## Proteome of Pfa1 mouse embryonic fibroblasts, untreated and during L-buthionine sulfoximine exposure (1 to 273 of 1911)

Pfa1 cells are immortalized mouse embryonic fibroblasts in which the glutathione peroxidase 4 gene (Gpx4) can be deleted by adding 4-hydroxytamoxifen; here they were not given tamoxifen. L-buthionine sulfoximine (BSO) blocks glutamate-cysteine ligase, the first step of glutathione synthesis. Draining glutathione starves GPX4 of its cofactor and drives ferroptosis, an iron-dependent cell death caused by lipid peroxidation. This page pools untreated cells with cells collected 24 and 48 hours after BSO was added.

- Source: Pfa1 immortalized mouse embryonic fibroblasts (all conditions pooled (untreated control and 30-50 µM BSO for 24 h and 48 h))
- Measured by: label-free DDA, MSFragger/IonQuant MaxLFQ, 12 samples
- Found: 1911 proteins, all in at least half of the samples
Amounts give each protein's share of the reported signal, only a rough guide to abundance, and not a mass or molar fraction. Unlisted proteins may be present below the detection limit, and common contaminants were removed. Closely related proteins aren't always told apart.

| gene name | protein id | description | share (ppm) | detected in |
| --- | --- | --- | --- | --- |
| H2bc9 | Q64478 | Histone H2B type 1-H | 31000 | 12/12 |
| Actb | P60710 | Actin, cytoplasmic 1 | 29000 | 12/12 |
| H2az1 | P0C0S6 | Histone H2A.Z | 29000 | 12/12 |
| H2ac21 | Q64522 | Histone H2A type 2-B | 28000 | 12/12 |
| H4c1 | P62806 | Histone H4 | 24000 | 12/12 |
| H3c2 | P84228 | Histone H3.2 | 19000 | 12/12 |
| Eef1a1 | P10126 | Elongation factor 1-alpha 1 | 18000 | 12/12 |
| Vim | P20152 | Vimentin | 15000 | 12/12 |
| Gapdh | P16858 | Glyceraldehyde-3-phosphate dehydrogenase | 14000 | 12/12 |
| Rps27a | P62983 | Ubiquitin-ribosomal protein eS31 fusion protein | 11000 | 12/12 |
| Hsp90ab1 | P11499 | Heat shock protein HSP 90-beta | 11000 | 12/12 |
| Tuba1a | P68369 | Tubulin alpha-1A chain | 10000 | 12/12 |
| Hspa8 | P63017 | Heat shock cognate 71 kDa protein | 7600 | 12/12 |
| Tubb5 | P99024 | Tubulin beta-5 chain | 7300 | 12/12 |
| Tuba4a | P68368 | Tubulin alpha-4A chain | 6400 | 12/12 |
| Npm1 | Q61937 | Nucleophosmin | 6100 | 12/12 |
| H2ac4 | C0HKE1 | Histone H2A type 1-B | 5800 | 12/12 |
| H1-2 | P15864 | Histone H1.2 | 5400 | 12/12 |
| Pkm | P52480 | Pyruvate kinase PKM | 5100 | 12/12 |
| Ahcy | P50247 | Adenosylhomocysteinase | 5000 | 12/12 |
| H1-4 | P43274 | Histone H1.4 | 4700 | 12/12 |
| Nme1 | P15532 | Nucleoside diphosphate kinase A | 4700 | 12/12 |
| Cfl1 | P18760 | Cofilin-1 | 4300 | 12/12 |
| H1-5 | P43276 | Histone H1.5 | 4000 | 12/12 |
| Hnrnpa2b1 | O88569 | Heterogeneous nuclear ribonucleoproteins A2/B1 | 4000 | 12/12 |
| Ldha | P06151 | L-lactate dehydrogenase A chain | 3800 | 12/12 |
| Rpl14 | Q9CR57 | Large ribosomal subunit protein eL14 | 3600 | 12/12 |
| Hspd1 | P63038 | 60 kDa heat shock protein, mitochondrial | 3600 | 12/12 |
| Eef2 | P58252 | Elongation factor 2 | 3600 | 12/12 |
| Anxa2 | P07356 | Annexin A2 | 3500 | 12/12 |
| Esd | Q9R0P3 | S-formylglutathione hydrolase | 3500 | 12/12 |
| Rpl6 | P47911 | Large ribosomal subunit protein eL6 | 3400 | 12/12 |
| Mdh2 | P08249 | Malate dehydrogenase, mitochondrial | 3300 | 12/12 |
| Hspe1 | Q64433 | 10 kDa heat shock protein, mitochondrial | 3300 | 12/12 |
| Ppia | P17742 | Peptidyl-prolyl cis-trans isomerase A | 3200 | 12/12 |
| Pfn1 | P62962 | Profilin-1 | 3100 | 12/12 |
| Rps25 | P62852 | Small ribosomal subunit protein eS25 | 3100 | 12/12 |
| Ncl | P09405 | Nucleolin | 3100 | 12/12 |
| Slc25a5 | P51881 | ADP/ATP translocase 2 | 3000 | 12/12 |
| Eif4a1 | P60843 | Eukaryotic initiation factor 4A-I | 2800 | 12/12 |
| Slc25a4 | P48962 | ADP/ATP translocase 1 | 2800 | 12/12 |
| Rps12 | P63323 | Small ribosomal subunit protein eS12 | 2800 | 12/12 |
| Eef1b | O70251 | Elongation factor 1-beta | 2800 | 12/12 |
| Rpl31 | P62900 | Large ribosomal subunit protein eL31 | 2800 | 12/12 |
| S100a4 | P07091 | Protein S100-A4 | 2700 | 12/12 |
| Prdx1 | P35700 | Peroxiredoxin-1 | 2700 | 12/12 |
| Hnrnpa1 | P49312 | Heterogeneous nuclear ribonucleoprotein A1 | 2700 | 12/12 |
| Ran | P62827 | GTP-binding nuclear protein Ran | 2700 | 12/12 |
| Rpl18 | P35980 | Large ribosomal subunit protein eL18 | 2700 | 12/12 |
| Rps3a | P97351 | Small ribosomal subunit protein eS1 | 2700 | 12/12 |
| Rps8 | P62242 | Small ribosomal subunit protein eS8 | 2700 | 12/12 |
| Rpsa | P14206 | Small ribosomal subunit protein uS2 | 2600 | 12/12 |
| Lgals1 | P16045 | Galectin-1 | 2600 | 12/12 |
| Rpl23 | P62830 | Large ribosomal subunit protein uL14 | 2500 | 12/12 |
| Rpl23a | P62751 | Large ribosomal subunit protein uL23 | 2500 | 12/12 |
| Dpysl2 | O08553 | Dihydropyrimidinase-related protein 2 | 2500 | 12/12 |
| Eno1 | P17182 | Alpha-enolase | 2500 | 12/12 |
| Rpl27 | P61358 | Large ribosomal subunit protein eL27 | 2400 | 12/12 |
| Hnrnpk | P61979 | Heterogeneous nuclear ribonucleoprotein K | 2400 | 12/12 |
| Rplp0 | P14869 | Large ribosomal subunit protein uL10 | 2400 | 12/12 |
| Rps18 | P62270 | Small ribosomal subunit protein uS13 | 2400 | 12/12 |
| Cct5 | P80316 | T-complex protein 1 subunit epsilon | 2400 | 12/12 |
| Rpl8 | P62918 | Large ribosomal subunit protein uL2 | 2300 | 12/12 |
| Rpl27a | P14115 | Large ribosomal subunit protein uL15 | 2300 | 12/12 |
| Pgk1 | P09411 | Phosphoglycerate kinase 1 | 2300 | 12/12 |
| Serpinh1 | P19324 | Serpin H1 | 2300 | 12/12 |
| Hspa9 | P38647 | Stress-70 protein, mitochondrial | 2300 | 12/12 |
| Rps6 | P62754 | Small ribosomal subunit protein eS6 | 2300 | 12/12 |
| Fau | P62862 | Ubiquitin-like FUBI-ribosomal protein eS30 fusion protein | 2200 | 12/12 |
| Rack1 | P68040 | Small ribosomal subunit protein RACK1 | 2200 | 12/12 |
| Hmgb1 | P63158 | High mobility group protein B1 | 2200 | 12/12 |
| Nme2 | Q01768 | Nucleoside diphosphate kinase B | 2200 | 12/12 |
| Hnrnpu | Q8VEK3 | Heterogeneous nuclear ribonucleoprotein U | 2200 | 12/12 |
| Rpl4 | Q9D8E6 | Large ribosomal subunit protein uL4 | 2200 | 12/12 |
| Ywhaz | P63101 | 14-3-3 protein zeta/delta | 2100 | 12/12 |
| Eef1d | P57776 | Elongation factor 1-delta | 2100 | 12/12 |
| Tpm1 | P58771 | Tropomyosin alpha-1 chain | 2100 | 12/12 |
| Hspa5 | P20029 | Endoplasmic reticulum chaperone BiP | 2100 | 12/12 |
| Capg | P24452 | Macrophage-capping protein | 2100 | 12/12 |
| Anxa1 | P10107 | Annexin A1 | 2100 | 12/12 |
| Rpl12 | P35979 | Large ribosomal subunit protein uL11 | 2100 | 12/12 |
| Rpl7a | P12970 | Large ribosomal subunit protein eL8 | 2100 | 12/12 |
| Rps3 | P62908 | Small ribosomal subunit protein uS3 | 2100 | 12/12 |
| Calr | P14211 | Calreticulin | 2100 | 12/12 |
| Rps2 | P25444 | Small ribosomal subunit protein uS5 | 2100 | 12/12 |
| Hnrnpab | Q99020 | Heterogeneous nuclear ribonucleoprotein A/B | 2000 | 12/12 |
| Rpl29 | P47915 | Large ribosomal subunit protein eL29 | 2000 | 12/12 |
| Rps28 | P62858 | Small ribosomal subunit protein eS28 | 2000 | 12/12 |
| Rpl26 | P61255 | Large ribosomal subunit protein uL24 | 2000 | 12/12 |
| Eef1g | Q9D8N0 | Elongation factor 1-gamma | 2000 | 12/12 |
| Fscn1 | Q61553 | Fascin | 2000 | 12/12 |
| Rpl5 | P47962 | Large ribosomal subunit protein uL18 | 2000 | 12/12 |
| Rps16 | P14131 | Small ribosomal subunit protein uS9 | 1900 | 12/12 |
| Rpl3 | P27659 | Large ribosomal subunit protein uL3 | 1900 | 12/12 |
| Cct8 | P42932 | T-complex protein 1 subunit theta | 1900 | 12/12 |
| Rps9 | Q6ZWN5 | Small ribosomal subunit protein uS4 | 1900 | 12/12 |
| Serbp1 | Q9CY58 | SERPINE1 mRNA-binding protein 1 | 1900 | 12/12 |
| Rps20 | P60867 | Small ribosomal subunit protein uS10 | 1900 | 12/12 |
| Mif | P34884 | Macrophage migration inhibitory factor | 1900 | 12/12 |
| Rpl13a | P19253 | Large ribosomal subunit protein uL13 | 1900 | 12/12 |
| Rpl7 | P14148 | Large ribosomal subunit protein uL30 | 1900 | 12/12 |
| Lmna | P48678 | Prelamin-A/C | 1800 | 12/12 |
| Rps19 | Q9CZX8 | Small ribosomal subunit protein eS19 | 1800 | 12/12 |
| Hsph1 | Q61699 | Heat shock protein 105 kDa | 1800 | 12/12 |
| Hsp90aa1 | P07901 | Heat shock protein HSP 90-alpha | 1800 | 12/12 |
| Eif3c | Q8R1B4 | Eukaryotic translation initiation factor 3 subunit C | 1800 | 12/12 |
| Pcbp1 | P60335 | Poly(rC)-binding protein 1 | 1800 | 12/12 |
| Phgdh | Q61753 | D-3-phosphoglycerate dehydrogenase | 1700 | 12/12 |
| Rps5 | P97461 | Small ribosomal subunit protein uS7 | 1700 | 12/12 |
| Atp5f1b | P56480 | ATP synthase F(1) complex catalytic subunit beta, mitochondrial | 1700 | 12/12 |
| Arhgdia | Q99PT1 | Rho GDP-dissociation inhibitor 1 | 1700 | 12/12 |
| Rpl35 | Q6ZWV7 | Large ribosomal subunit protein uL29 | 1700 | 12/12 |
| Rpl21 | O09167 | Large ribosomal subunit protein eL21 | 1700 | 12/12 |
| Rpl13 | P47963 | Large ribosomal subunit protein eL13 | 1700 | 12/12 |
| Rps26 | P62855 | Small ribosomal subunit protein eS26 | 1700 | 12/12 |
| Rpl34 | Q9D1R9 | Large ribosomal subunit protein eL34 | 1700 | 12/12 |
| Msn | P26041 | Moesin | 1700 | 12/12 |
| Rps11 | P62281 | Small ribosomal subunit protein uS17 | 1700 | 12/12 |
| Hnrnpm | Q9D0E1 | Heterogeneous nuclear ribonucleoprotein M | 1600 | 12/12 |
| H1-3 | P43277 | Histone H1.3 | 1600 | 12/12 |
| Rps14 | P62264 | Small ribosomal subunit protein uS11 | 1600 | 12/12 |
| Acta1 | P68134 | Actin, alpha skeletal muscle | 1600 | 12/12 |
| Rpl32 | P62911 | Large ribosomal subunit protein eL32 | 1600 | 12/12 |
| Slc25a3 | Q8VEM8 | Solute carrier family 25 member 3 | 1600 | 12/12 |
| Lrrc59 | Q922Q8 | Leucine-rich repeat-containing protein 59 | 1500 | 12/12 |
| Rps23 | P62267 | Small ribosomal subunit protein uS12 | 1500 | 12/12 |
| Rps4x | P62702 | Small ribosomal subunit protein eS4 | 1500 | 12/12 |
| Hnrnpf | Q9Z2X1 | Heterogeneous nuclear ribonucleoprotein F | 1500 | 12/12 |
| Rpl24 | Q8BP67 | Large ribosomal subunit protein eL24 | 1500 | 12/12 |
| Cct3 | P80318 | T-complex protein 1 subunit gamma | 1500 | 12/12 |
| Rpl22 | P67984 | Large ribosomal subunit protein eL22 | 1500 | 12/12 |
| Aldoa | P05064 | Fructose-bisphosphate aldolase A | 1500 | 12/12 |
| Rps15a | P62245 | Small ribosomal subunit protein uS8 | 1500 | 12/12 |
| Srsf3 | P84104 | Serine/arginine-rich splicing factor 3 | 1500 | 12/12 |
| Pdia3 | P27773 | Protein disulfide-isomerase A3 | 1500 | 12/12 |
| Rps27 | Q6ZWU9 | Small ribosomal subunit protein eS27 | 1400 | 12/12 |
| Pabpc1 | P29341 | Polyadenylate-binding protein 1 | 1400 | 12/12 |
| Rpl11 | Q9CXW4 | Large ribosomal subunit protein uL5 | 1400 | 12/12 |
| Rpl17 | Q9CPR4 | Large ribosomal subunit protein uL22 | 1400 | 12/12 |
| Cnbp | P53996 | CCHC-type zinc finger nucleic acid binding protein | 1400 | 12/12 |
| Rps13 | P62301 | Small ribosomal subunit protein uS15 | 1400 | 12/12 |
| Cct4 | P80315 | T-complex protein 1 subunit delta | 1400 | 12/12 |
| Atp5f1a | Q03265 | ATP synthase F(1) complex subunit alpha, mitochondrial | 1400 | 12/12 |
| Cct6a | P80317 | T-complex protein 1 subunit zeta | 1400 | 12/12 |
| Ptma | P26350 | Prothymosin alpha | 1400 | 10/12 |
| Hint1 | P70349 | Adenosine 5'-monophosphoramidase HINT1 | 1400 | 12/12 |
| Eif4h | Q9WUK2 | Eukaryotic translation initiation factor 4H | 1400 | 12/12 |
| Pgd | Q9DCD0 | 6-phosphogluconate dehydrogenase, decarboxylating | 1400 | 12/12 |
| Pa2g4 | P50580 | Proliferation-associated protein 2G4 | 1400 | 12/12 |
| Rpl10a | P53026 | Large ribosomal subunit protein uL1 | 1400 | 12/12 |
| Vdac1 | Q60932 | Non-selective voltage-gated ion channel VDAC1 | 1300 | 12/12 |
| Psmd11 | Q8BG32 | 26S proteasome non-ATPase regulatory subunit 11 | 1300 | 12/12 |
| Iqgap1 | Q9JKF1 | Ras GTPase-activating-like protein IQGAP1 | 1300 | 12/12 |
| Ube2l3 | P68037 | Ubiquitin-conjugating enzyme E2 L3 | 1300 | 12/12 |
| Canx | P35564 | Calnexin | 1300 | 12/12 |
| Cs | Q9CZU6 | Citrate synthase, mitochondrial | 1300 | 12/12 |
| Vcp | Q01853 | Transitional endoplasmic reticulum ATPase | 1300 | 12/12 |
| Srsf1 | Q6PDM2 | Serine/arginine-rich splicing factor 1 | 1300 | 12/12 |
| Ptges3 | Q9R0Q7 | Prostaglandin E synthase 3 | 1300 | 12/12 |
| Rpl36 | P47964 | Large ribosomal subunit protein eL36 | 1300 | 11/12 |
| Ddx5 | Q61656 | Probable ATP-dependent RNA helicase DDX5 | 1300 | 12/12 |
| Gnb2 | P62880 | Guanine nucleotide-binding protein G(I)/G(S)/G(T) subunit beta-2 | 1300 | 12/12 |
| S100a6 | P14069 | Protein S100-A6 | 1300 | 12/12 |
| Eef1a2 | P62631 | Elongation factor 1-alpha 2 | 1300 | 12/12 |
| Rps7 | P62082 | Small ribosomal subunit protein eS7 | 1300 | 12/12 |
| Btf3 | Q64152 | Transcription factor BTF3 | 1300 | 12/12 |
| Tagln2 | Q9WVA4 | Transgelin-2 | 1200 | 12/12 |
| Mybbp1a | Q7TPV4 | Myb-binding protein 1A | 1200 | 12/12 |
| Cct2 | P80314 | T-complex protein 1 subunit beta | 1200 | 12/12 |
| Rps10 | P63325 | Small ribosomal subunit protein eS10 | 1200 | 12/12 |
| Erh | P84089 | Enhancer of rudimentary homolog | 1200 | 12/12 |
| Actn1 | Q7TPR4 | Alpha-actinin-1 | 1200 | 12/12 |
| Flnc | Q8VHX6 | Filamin-C | 1200 | 12/12 |
| Rpl18a | P62717 | Large ribosomal subunit protein eL20 | 1200 | 12/12 |
| Stip1 | Q60864 | Stress-induced-phosphoprotein 1 | 1200 | 12/12 |
| Rpl15 | Q9CZM2 | Large ribosomal subunit protein eL15 | 1200 | 12/12 |
| Rplp1 | P47955 | Large ribosomal subunit protein P1 | 1200 | 12/12 |
| Rpl36a | P83882 | Large ribosomal subunit protein eL42 | 1200 | 12/12 |
| P4hb | P09103 | Protein disulfide-isomerase | 1200 | 12/12 |
| Hnrnph1 | O35737 | Heterogeneous nuclear ribonucleoprotein H | 1200 | 12/12 |
| Rac1 | P63001 | Ras-related C3 botulinum toxin substrate 1 | 1200 | 12/12 |
| Rpl30 | P62889 | Large ribosomal subunit protein eL30 | 1100 | 12/12 |
| Pcbp2 | Q61990 | Poly(rC)-binding protein 2 | 1100 | 12/12 |
| Flna | Q8BTM8 | Filamin-A | 1100 | 12/12 |
| Nes | Q6P5H2 | Nestin | 1100 | 12/12 |
| Rpl9 | P51410 | Large ribosomal subunit protein uL6 | 1100 | 12/12 |
| Hsp90b1 | P08113 | Endoplasmin | 1100 | 12/12 |
| Got2 | P05202 | Aspartate aminotransferase, mitochondrial | 1100 | 12/12 |
| Naca | P70670 | Nascent polypeptide-associated complex subunit alpha, muscle-specific form | 1100 | 12/12 |
| Rps21 | Q9CQR2 | Small ribosomal subunit protein eS21 | 1100 | 12/12 |
| Tcp1 | P11983 | T-complex protein 1 subunit alpha | 1100 | 12/12 |
| Rps17 | P63276 | Small ribosomal subunit protein eS17 | 1100 | 12/12 |
| Ybx1 | P62960 | Y-box-binding protein 1 | 1100 | 12/12 |
| Set | Q9EQU5 | Protein SET | 1100 | 12/12 |
| Rpl19 | P84099 | Large ribosomal subunit protein eL19 | 1100 | 12/12 |
| Rpl28 | P41105 | Large ribosomal subunit protein eL28 | 1100 | 12/12 |
| Ywhae | P62259 | 14-3-3 protein epsilon | 1100 | 12/12 |
| Kpnb1 | P70168 | Importin subunit beta-1 | 1000 | 12/12 |
| Srsf7 | Q8BL97 | Serine/arginine-rich splicing factor 7 | 1000 | 12/12 |
| Ddx39b | Q9Z1N5 | Spliceosome RNA helicase Ddx39b | 1000 | 12/12 |
| Ube2k | P61087 | Ubiquitin-conjugating enzyme E2 K | 1000 | 12/12 |
| Ptbp1 | P17225 | Polypyrimidine tract-binding protein 1 | 1000 | 12/12 |
| Wdr1 | O88342 | WD repeat-containing protein 1 | 1000 | 12/12 |
| Anxa5 | P48036 | Annexin A5 | 990 | 12/12 |
| Sec22b | O08547 | Vesicle-trafficking protein SEC22b | 970 | 12/12 |
| Shmt2 | Q9CZN7 | Serine hydroxymethyltransferase, mitochondrial | 970 | 12/12 |
| Rpl10 | Q6ZWV3 | Large ribosomal subunit protein uL16 | 960 | 12/12 |
| Ywhag | P61982 | 14-3-3 protein gamma | 960 | 12/12 |
| Grsf1 | Q8C5Q4 | G-rich sequence factor 1 | 960 | 12/12 |
| Eif5a | P63242 | Eukaryotic translation initiation factor 5A-1 | 960 | 12/12 |
| Tpt1 | P63028 | Translationally-controlled tumor protein | 940 | 12/12 |
| Plec | Q9QXS1 | Plectin | 940 | 12/12 |
| Hnrnpd | Q60668 | Heterogeneous nuclear ribonucleoprotein D0 | 930 | 12/12 |
| H2ac20 | Q64523 | Histone H2A type 2-C | 930 | 12/12 |
| G3bp1 | P97855 | Ras GTPase-activating protein-binding protein 1 | 930 | 12/12 |
| Hmgb2 | P30681 | High mobility group protein B2 | 920 | 12/12 |
| Pdap1 | Q3UHX2 | 28 kDa heat- and acid-stable phosphoprotein | 910 | 12/12 |
| Cct7 | P80313 | T-complex protein 1 subunit eta | 900 | 12/12 |
| Nap1l1 | P28656 | Nucleosome assembly protein 1-like 1 | 890 | 12/12 |
| Myh9 | Q8VDD5 | Myosin-9 | 890 | 12/12 |
| Rps29 | P62274 | Small ribosomal subunit protein uS14 | 880 | 12/12 |
| Rpl37a | P61514 | Large ribosomal subunit protein eL43 | 880 | 12/12 |
| Ppib | P24369 | Peptidyl-prolyl cis-trans isomerase B | 880 | 12/12 |
| Samhd1 | Q60710 | Deoxynucleoside triphosphate triphosphohydrolase SAMHD1 | 870 | 12/12 |
| Rpl38 | Q9JJI8 | Large ribosomal subunit protein eL38 | 870 | 12/12 |
| Uba1 | Q02053 | Ubiquitin-like modifier-activating enzyme 1 | 860 | 12/12 |
| Srsf10 | Q9R0U0 | Serine/arginine-rich splicing factor 10 | 860 | 12/12 |
| Srsf6 | Q3TWW8 | Serine/arginine-rich splicing factor 6 | 850 | 12/12 |
| Anxa3 | O35639 | Annexin A3 | 830 | 12/12 |
| Srsf2 | Q62093 | Serine/arginine-rich splicing factor 2 | 820 | 12/12 |
| Tubb4b | P68372 | Tubulin beta-4B chain | 820 | 12/12 |
| Rtn4 | Q99P72 | Reticulon-4 | 810 | 12/12 |
| Psat1 | Q99K85 | Phosphoserine aminotransferase | 810 | 12/12 |
| Cltc | Q68FD5 | Clathrin heavy chain 1 | 810 | 12/12 |
| Kpna2 | P52293 | Importin subunit alpha-1 | 800 | 12/12 |
| Sumo2 | P61957 | Small ubiquitin-related modifier 2 | 800 | 12/12 |
| S100a11 | P50543 | Protein S100-A11 | 800 | 12/12 |
| Ube2d3 | P61079 | Ubiquitin-conjugating enzyme E2 D3 | 800 | 12/12 |
| Phb2 | O35129 | Prohibitin-2 | 790 | 12/12 |
| Caprin1 | Q60865 | Caprin-1 | 790 | 12/12 |
| Ckap5 | A2AGT5 | Cytoskeleton-associated protein 5 | 780 | 12/12 |
| Pacsin2 | Q9WVE8 | Protein kinase C and casein kinase substrate in neurons protein 2 | 780 | 12/12 |
| Nolc1 | E9Q5C9 | Nucleolar and coiled-body phosphoprotein 1 | 780 | 12/12 |
| Tkt | P40142 | Transketolase | 770 | 12/12 |
| Ppid | Q9CR16 | Peptidyl-prolyl cis-trans isomerase D | 770 | 12/12 |
| Hnrnpa3 | Q8BG05 | Heterogeneous nuclear ribonucleoprotein A3 | 760 | 12/12 |
| Idh2 | P54071 | Isocitrate dehydrogenase [NADP], mitochondrial | 760 | 12/12 |
| Psma5 | Q9Z2U1 | Proteasome subunit alpha type-5 | 760 | 12/12 |
| Sfpq | Q8VIJ6 | Splicing factor, proline- and glutamine-rich | 760 | 12/12 |
| Ppp2r1a | Q76MZ3 | Serine/threonine-protein phosphatase 2A 65 kDa regulatory subunit A alpha isoform | 760 | 12/12 |
| Pdia6 | Q922R8 | Protein disulfide-isomerase A6 | 750 | 12/12 |
| Rbm3 | O89086 | RNA-binding protein 3 | 750 | 12/12 |
| Flnb | Q80X90 | Filamin-B | 750 | 12/12 |
| Anp32b | Q9EST5 | Acidic leucine-rich nuclear phosphoprotein 32 family member B | 750 | 12/12 |
| Hdlbp | Q8VDJ3 | Vigilin | 740 | 12/12 |
| Ddx3x | Q62167 | ATP-dependent RNA helicase DDX3X | 720 | 12/12 |
| Psma7 | Q9Z2U0 | Proteasome subunit alpha type-7 | 720 | 12/12 |
| Rab7a | P51150 | Ras-related protein Rab-7a | 710 | 12/12 |
| Clic1 | Q9Z1Q5 | Chloride intracellular channel protein 1 | 710 | 12/12 |
| Fasn | P19096 | Fatty acid synthase | 710 | 12/12 |
| Fus | P56959 | RNA-binding protein FUS | 710 | 12/12 |
| Rplp2 | P99027 | Large ribosomal subunit protein P2 | 710 | 12/12 |
| Syncrip | Q7TMK9 | Heterogeneous nuclear ribonucleoprotein Q | 700 | 12/12 |
| Septin11 | Q8C1B7 | Septin-11 | 700 | 12/12 |
| Hnrnpc | Q9Z204 | Heterogeneous nuclear ribonucleoproteins C1/C2 | 700 | 12/12 |
| Mdh1 | P14152 | Malate dehydrogenase, cytoplasmic | 700 | 12/12 |
| Myh10 | Q61879 | Myosin-10 | 690 | 12/12 |
| Rab8a | P55258 | Ras-related protein Rab-8A | 690 | 12/12 |
| Rars1 | Q9D0I9 | Arginine--tRNA ligase, cytoplasmic | 680 | 12/12 |
| Ssb | P32067 | Lupus La protein homolog | 680 | 12/12 |
| Gsn | P13020 | Gelsolin | 680 | 12/12 |
| Phb1 | P67778 | Prohibitin 1 | 680 | 12/12 |
| Myl6 | Q60605 | Myosin light polypeptide 6 | 670 | 12/12 |

Histones, cytoplasmic actin, elongation factor 1-alpha, vimentin and GAPDH lead the list, as expected for proliferating cultured cells. Vimentin and S100-A4 are typical mesenchymal and fibroblast markers. Because treated samples are pooled in, the ranking includes cells that were undergoing ferroptotic stress.